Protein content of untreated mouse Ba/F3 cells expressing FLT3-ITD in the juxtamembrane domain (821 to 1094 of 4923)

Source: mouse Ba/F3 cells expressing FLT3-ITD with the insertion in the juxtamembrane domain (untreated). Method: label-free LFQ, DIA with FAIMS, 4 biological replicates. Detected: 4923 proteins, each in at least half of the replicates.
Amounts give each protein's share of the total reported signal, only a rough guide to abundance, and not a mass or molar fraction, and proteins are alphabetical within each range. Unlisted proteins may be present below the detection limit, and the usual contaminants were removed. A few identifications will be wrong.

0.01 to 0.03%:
• Acadl (Long-chain specific acyl-CoA dehydrogenase, mitochondrial)
• Acadvl (Very long-chain specific acyl-CoA dehydrogenase, mitochondrial)
• Acin1 (Apoptotic chromatin condensation inducer in the nucleus)
• Acsl5 (Long-chain-fatty-acid--CoA ligase 5)
• Actbl2 (Beta-actin-like protein 2)
• Acy1 (Aminoacylase-1)
• Adk (Adenosine kinase)
• Adss1 (Adenylosuccinate synthetase isozyme 1)
• Ahcyl1 (S-adenosylhomocysteine hydrolase-like protein 1)
• Akr1c12 (Aldo-keto reductase a)
• Alad (Delta-aminolevulinic acid dehydratase)
• Ap1g1 (AP-1 complex subunit gamma-1)
• Ap1m1 (AP-1 complex subunit mu-1)
• Ap2a1 (AP-2 complex subunit alpha-1)
• Ap2a2 (AP-2 complex subunit alpha-2)
• Ap2m1 (AP-2 complex subunit mu)
• Api5 (Apoptosis inhibitor 5)
• Aqr (RNA helicase aquarius)
• Arhgap1 (Rho GTPase-activating protein 1)
• Arhgef2 (Rho guanine nucleotide exchange factor 2)
• Arl8a (ADP-ribosylation factor-like protein 8A)
• Arpc3 (Actin-related protein 2/3 complex subunit 3)
• Atad1 (Outer mitochondrial transmembrane helix translocase)
• Atox1 (Copper transport protein ATOX1)
• Atp6v1b2 (V-type proton ATPase subunit B, brain isoform)
• Atxn2l (Ataxin-2-like protein)
• Baiap2 (BAR/IMD domain-containing adapter protein 2)
• Bclaf1 (Bcl-2-associated transcription factor 1)
• Btk (Tyrosine-protein kinase BTK)
• Cars1 (Cysteine--tRNA ligase, cytoplasmic)
• Casp3 (Caspase-3)
• Cbx3 (Chromobox protein homolog 3)
• Cbx5 (Chromobox protein homolog 5)
• Ccdc88b (Coiled-coil domain-containing protein 88B)
• Cdk12 (Cyclin-dependent kinase 12)
• Cdk4 (Cyclin-dependent kinase 4)
• Cdk6 (Cyclin-dependent kinase 6)
• Cebpz (CCAAT/enhancer-binding protein zeta)
• Celf2 (CUGBP Elav-like family member 2)
• Cep55 (Centrosomal protein of 55 kDa)
• Clint1 (Clathrin interactor 1)
• Cndp2 (Cytosolic non-specific dipeptidase)
• Colgalt1 (Procollagen galactosyltransferase 1)
• Cops2 (COP9 signalosome complex subunit 2)
• Cops3 (COP9 signalosome complex subunit 3)
• Cops4 (COP9 signalosome complex subunit 4)
• Cops6 (COP9 signalosome complex subunit 6)
• Coro1b (Coronin-1B)
• Cotl1 (Coactosin-like protein)
• Cox5a (Cytochrome c oxidase subunit 5A, mitochondrial)
• Cox6c (Cytochrome c oxidase subunit 6C)
• Cox7a2 (Cytochrome c oxidase subunit 7A2, mitochondrial)
• Cpsf3 (Cleavage and polyadenylation specificity factor subunit 3)
• Cryz (Quinone oxidoreductase)
• Csnk2a2 (Casein kinase II subunit alpha')
• Cstb (Cystatin-B)
• Cstf1 (Cleavage stimulation factor subunit 1)
• Ctbp1 (C-terminal-binding protein 1)
• Ctnnbl1 (Beta-catenin-like protein 1)
• Ctsb (Cathepsin B)
• Ctsd (Cathepsin D)
• Cul1 (Cullin-1)
• Cul2 (Cullin-2)
• Cyc1 (Cytochrome c1, heme protein, mitochondrial)
• Ddt (D-dopachrome decarboxylase)
• Ddx19a (ATP-dependent RNA helicase DDX19A)
• Ddx47 (Probable ATP-dependent RNA helicase DDX47)
• Dek (Protein DEK)
• Dld (Dihydrolipoyl dehydrogenase, mitochondrial)
• Dlst (Dihydrolipoyllysine-residue succinyltransferase component of 2-oxoglutarate dehydrogenase complex, mitochondrial)
• Dnaja2 (DnaJ homolog subfamily A member 2)
• Dnm1l (Dynamin-1-like protein)
• Drg1 (Developmentally-regulated GTP-binding protein 1)
• Dync1li1 (Cytoplasmic dynein 1 light intermediate chain 1)
• Ebna1bp2 (Probable rRNA-processing protein EBP2)
• Eef1e1 (Eukaryotic translation elongation factor 1 epsilon-1)
• Eif2b2 (Translation initiation factor eIF2B subunit beta)
• Eif3j1 (Eukaryotic translation initiation factor 3 subunit J-A)
• Eif3m (Eukaryotic translation initiation factor 3 subunit M)
• Eif4b (Eukaryotic translation initiation factor 4B)
• Eif4h (Eukaryotic translation initiation factor 4H)
• Elob (Elongin-B)
• Elp1 (Elongator complex protein 1)
• Emc1 (ER membrane protein complex subunit 1)
• Emilin2 (EMILIN-2)
• Ergic1 (Endoplasmic reticulum-Golgi intermediate compartment protein 1)
• Esyt1 (Extended synaptotagmin-1)
• FAM120A (Constitutive coactivator of PPAR-gamma-like protein 1)
• Fkbp3 (Peptidyl-prolyl cis-trans isomerase FKBP3)
• Fut8 (Alpha-(1,6)-fucosyltransferase)
• Gbe1 (1,4-alpha-glucan-branching enzyme)
• Gclm (Glutamate--cysteine ligase regulatory subunit)
• Get3 (ATPase GET3)
• Gfm1 (Elongation factor G, mitochondrial)
• Gps1 (COP9 signalosome complex subunit 1)
• Grpel1 (GrpE protein homolog 1, mitochondrial)
• Gtf2i (General transcription factor II-I)
• Hectd1 (E3 ubiquitin-protein ligase HECTD1)
• Hmgn5 (High mobility group nucleosome-binding domain-containing protein 5)
• Hnrnpdl (Heterogeneous nuclear ribonucleoprotein D-like)
• Hp1bp3 (Heterochromatin protein 1-binding protein 3)
• Hsd17b10 (3-hydroxyacyl-CoA dehydrogenase type-2)
• Hspa14 (Heat shock 70 kDa protein 14)
• Idh3g (Isocitrate dehydrogenase [NAD] subunit gamma 1, mitochondrial)
• Igf1r (Insulin-like growth factor 1 receptor)
• Igfbp4 (Insulin-like growth factor-binding protein 4)
• Ik (Protein Red)
• Ilf2 (Interleukin enhancer-binding factor 2)
• Itga2b (Integrin alpha-IIb)
• Itga4 (Integrin alpha-4)
• Kif11 (Kinesin-like protein KIF11)
• Kif15 (Kinesin-like protein KIF15)
• Kpna2 (Importin subunit alpha-1)
• Kpna3 (Importin subunit alpha-4)
• Lamp2 (Lysosome-associated membrane glycoprotein 2)
• Lbr (Delta(14)-sterol reductase LBR)
• Lmnb2 (Lamin-B2)
• Lnpep (Leucyl-cystinyl aminopeptidase)
• Map4 (Microtubule-associated protein 4)
• Mapk14 (Mitogen-activated protein kinase 14)
• Metap1 (Methionine aminopeptidase 1)
• Mrto4 (mRNA turnover protein 4 homolog)
• Mta2 (Metastasis-associated protein MTA2)
• Mtrex (Exosome RNA helicase MTR4)
• Mycbp (c-Myc-binding protein)
• Myo1g (Unconventional myosin-Ig)
• Naa10 (N-alpha-acetyltransferase 10)
• Napa (Alpha-soluble NSF attachment protein)
• Nat10 (RNA cytidine acetyltransferase)
• Nbeal2 (Neurobeachin-like protein 2)
• Ncbp1 (Nuclear cap-binding protein subunit 1)
• Ndufs3 (NADH dehydrogenase [ubiquinone] iron-sulfur protein 3, mitochondrial)
• Ndufv1 (NADH dehydrogenase [ubiquinone] flavoprotein 1, mitochondrial)
• Nmt1 (Glycylpeptide N-tetradecanoyltransferase 1)
• Nob1 (RNA-binding protein NOB1)
• Nol6 (Nucleolar protein 6)
• Nsfl1c (NSFL1 cofactor p47)
• Nt5c3a (Cytosolic 5'-nucleotidase 3A)
• Nudt21 (Cleavage and polyadenylation specificity factor subunit 5)
• Nup133 (Nuclear pore complex protein Nup133)
• Nup210 (Nuclear pore membrane glycoprotein 210)
• Nup62 (Nuclear pore glycoprotein p62)
• Nup98 (Nuclear pore complex protein Nup98-Nup96)
• Otub1 (Ubiquitin thioesterase OTUB1)
• Oxct1 (Succinyl-CoA:3-ketoacid coenzyme A transferase 1, mitochondrial)
• Pcmt1 (Protein-L-isoaspartate(D-aspartate) O-methyltransferase)
• Pdcd6 (Programmed cell death protein 6)
• Pdha1 (Pyruvate dehydrogenase E1 component subunit alpha, somatic form, mitochondrial)
• Pds5b (Sister chromatid cohesion protein PDS5 homolog B)
• Pes1 (Pescadillo homolog)
• Pin1 (Peptidyl-prolyl cis-trans isomerase NIMA-interacting 1)
• Pitpna (Phosphatidylinositol transfer protein alpha isoform)
• Pitpnb (Phosphatidylinositol transfer protein beta isoform)
• Pla2g4a (Cytosolic phospholipase A2)
• Plaa (Phospholipase A-2-activating protein)
• Plrg1 (Pleiotropic regulator 1)
• Pnpt1 (Polyribonucleotide nucleotidyltransferase 1, mitochondrial)
• Pold1 (DNA polymerase delta catalytic subunit)
• Polr2b (DNA-directed RNA polymerase II subunit RPB2)
• Ppp3ca (Protein phosphatase 3 catalytic subunit alpha)
• Prdx2 (Peroxiredoxin-2)
• Prkacb (cAMP-dependent protein kinase catalytic subunit beta)
• Prkar2b (cAMP-dependent protein kinase type II-beta regulatory subunit)
• Prmt1 (Protein arginine N-methyltransferase 1)
• Prmt5 (Protein arginine N-methyltransferase 5)
• Prpf31 (U4/U6 small nuclear ribonucleoprotein Prp31)
• Prpf4 (U4/U6 small nuclear ribonucleoprotein Prp4)
• Prpf40a (Pre-mRNA-processing factor 40 homolog A)
• Prpf6 (Pre-mRNA-processing factor 6)
• Psap (Prosaposin)
• Psmb1 (Proteasome subunit beta type-1)
• Psmb5 (Proteasome subunit beta type-5)
• Psmb6 (Proteasome subunit beta type-6)
• Psmb7 (Proteasome subunit beta type-7)
• Psmb8 (Proteasome subunit beta type-8)
• Psmd14 (26S proteasome non-ATPase regulatory subunit 14)
• Psmd5 (26S proteasome non-ATPase regulatory subunit 5)
• Psme2 (Proteasome activator complex subunit 2)
• Puf60 (Poly(U)-binding-splicing factor PUF60)
• Pus7 (Pseudouridylate synthase 7 homolog)
• Rad50 (DNA repair protein RAD50)
• Rap1gds1 (Rap1 GTPase-GDP dissociation stimulator 1)
• Rbm8a (RNA-binding protein 8A)
• Rfc5 (Replication factor C subunit 5)
• Rnh1 (Ribonuclease inhibitor)
• Rnmt (mRNA cap guanine-N(7) methyltransferase)
• Rnpep (Aminopeptidase B)
• Rpl30 (Large ribosomal subunit protein eL30)
• Rpl7l1 (Large ribosomal subunit protein uL30-like 1)
• Rps23 (Small ribosomal subunit protein uS12)
• Rtn3 (Reticulon-3)
• Rtn4 (Reticulon-4)
• S100a11 (Protein S100-A11)
• Sarnp (SAP domain-containing ribonucleoprotein)
• Sart1 (U4/U6.U5 tri-snRNP-associated protein 1)
• Scp2 (Sterol carrier protein 2)
• Sdf2l1 (Stromal cell-derived factor 2-like protein 1)
• Sdhb (Succinate dehydrogenase [ubiquinone] iron-sulfur subunit, mitochondrial)
• Sec23b (Protein transport protein Sec23B)
• Sf3b5 (Splicing factor 3B subunit 5)
• Sgta (Small glutamine-rich tetratricopeptide repeat-containing protein alpha)
• Skic8 (Superkiller complex protein 8)
• Slc25a13 (Electrogenic aspartate/glutamate antiporter SLC25A13, mitochondrial)
• Slc2a1 (Solute carrier family 2, facilitated glucose transporter member 1)
• Smarca4 (SWI/SNF-related matrix-associated actin-dependent regulator of chromatin subfamily A member 4)
• Smarcd2 (SWI/SNF-related matrix-associated actin-dependent regulator of chromatin subfamily D member 2)
• Snrpa (U1 small nuclear ribonucleoprotein A)
• Snrpa1 (U2 small nuclear ribonucleoprotein A')
• Snrpc (U1 small nuclear ribonucleoprotein C)
• Snrpd1 (Small nuclear ribonucleoprotein Sm D1)
• Snx1 (Sorting nexin-1)
• Snx2 (Sorting nexin-2)
• Sod2 (Superoxide dismutase [Mn], mitochondrial)
• Son (Protein SON)
• Sri (Sorcin)
• Srsf5 (Serine/arginine-rich splicing factor 5)
• Ssr4 (Translocon-associated protein subunit delta)
• Stag2 (Cohesin subunit SA-2)
• Stat3 (Signal transducer and activator of transcription 3)
• Stt3b (Dolichyl-diphosphooligosaccharide--protein glycosyltransferase subunit STT3B)
• Stxbp2 (Syntaxin-binding protein 2)
• Sub1 (Activated RNA polymerase II transcriptional coactivator p15)
• Sucla2 (Succinate--CoA ligase [ADP-forming] subunit beta, mitochondrial)
• Suclg2 (Succinate--CoA ligase [GDP-forming] subunit beta, mitochondrial)
• Sun2 (SUN domain-containing protein 2)
• Supt6h (Transcription elongation factor SPT6)
• Tbc1d10b (TBC1 domain family member 10B)
• Tbl3 (Transducin beta-like protein 3)
• Tcea1 (Transcription elongation factor A protein 1)
• Tfrc (Transferrin receptor protein 1)
• Tgm2 (Protein-glutamine gamma-glutamyltransferase 2)
• Them6 (Protein THEM6)
• Thoc2 (THO complex subunit 2)
• Timm13 (Mitochondrial import inner membrane translocase subunit Tim13)
• Timm44 (Mitochondrial import inner membrane translocase subunit TIM44)
• Tiprl (TIP41-like protein)
• Tjp2 (Tight junction protein 2)
• Tmed10 (Transmembrane emp24 domain-containing protein 10)
• Tmem43 (Transmembrane protein 43)
• Trmt2a (tRNA (uracil-5-)-methyltransferase homolog A)
• Tuba4a (Tubulin alpha-4A chain)
• Txndc5 (Thioredoxin domain-containing protein 5)
• U2af1 (Splicing factor U2AF 35 kDa subunit)
• U2surp (U2 snRNP-associated SURP motif-containing protein)
• Uba6 (Ubiquitin-like modifier-activating enzyme 6)
• Ubap2 (Ubiquitin-associated protein 2)
• Ube2k (Ubiquitin-conjugating enzyme E2 K)
• Ube2m (NEDD8-conjugating enzyme Ubc12)
• Ubr5 (E3 ubiquitin-protein ligase UBR5)
• Uhrf1 (E3 ubiquitin-protein ligase UHRF1)
• Uqcr10 (Cytochrome b-c1 complex subunit 9)
• Uqcrc2 (Cytochrome b-c1 complex subunit 2, mitochondrial)
• Uqcrfs1 (Cytochrome b-c1 complex subunit Rieske, mitochondrial)
• Urb1 (Nucleolar pre-ribosomal-associated protein 1)
• Uso1 (General vesicular transport factor p115)
• Usp39 (Ubiquitin carboxyl-terminal hydrolase 39)
• Utp14a (U3 small nucleolar RNA-associated protein 14 homolog A)
• Utp15 (U3 small nucleolar RNA-associated protein 15 homolog)
• Utp20 (Small subunit processome component 20 homolog)
• Vat1 (Synaptic vesicle membrane protein VAT-1 homolog)
• Vbp1 (Prefoldin subunit 3)
• Wapl (Wings apart-like protein homolog)
• Was (Actin nucleation-promoting factor WAS)
• Wdr3 (WD repeat-containing protein 3)
• Wdr36 (WD repeat domain 36)
• Wdr43 (WD repeat-containing protein 43)
• Wdr75 (WD repeat-containing protein 75)
• Xpo5 (Exportin-5)
• Ythdf2 (YTH domain-containing family protein 2)
• Ywhah (14-3-3 protein eta)
• Zc3h15 (Zinc finger CCCH domain-containing protein 15)
• Zc3hav1 (Zinc finger CCCH-type antiviral protein 1)
• Zmpste24 (CAAX prenyl protease 1 homolog)
• Zpr1 (Zinc finger protein ZPR1)